Alanine--tRNA ligase (CHLRE_08g368900v5), Chlamydomonas reinhardtii

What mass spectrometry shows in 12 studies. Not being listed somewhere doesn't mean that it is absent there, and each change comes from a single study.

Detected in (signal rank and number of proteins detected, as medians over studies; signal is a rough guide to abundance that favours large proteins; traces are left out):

• cultured cells [no. 1200 of 2700 (10 studies, middle half 840 to 1500)]

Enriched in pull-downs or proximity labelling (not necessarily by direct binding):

• anti-HA pull-downs from Chlamydomonas reinhardtii cells; HA-tagged uL5 pull-down (chloramphenicol) vs untagged control pull-down: 6.4-fold (n=3)
• anti-HA pull-downs of plastid ribosomes (uL5c-HA) from Chlamydomonas reinhardtii CC-1690 cells vs anti-HA pull-downs from Chlamydomonas reinhardtii CC-1690 cells without HA-tagged protein; uL5c-HA pull-down vs untagged control, both at 25 °C: 35-fold (n=3)
• anti-HA pull-downs of plastid ribosomes (uL5c-HA) from Chlamydomonas reinhardtii CC-1690 cells vs anti-HA pull-downs from Chlamydomonas reinhardtii CC-1690 cells without HA-tagged protein; uL5c-HA pull-down vs untagged control, both after 15 min at 40 °C: 18-fold (n=3)
• anti-HA pull-downs of plastid ribosomes (uL5c-HA) from Chlamydomonas reinhardtii CC-1690 cells vs anti-HA pull-downs from Chlamydomonas reinhardtii CC-1690 cells without HA-tagged protein; uL5c-HA pull-down vs untagged control, both after 180 min at 40 °C: 83-fold (n=3)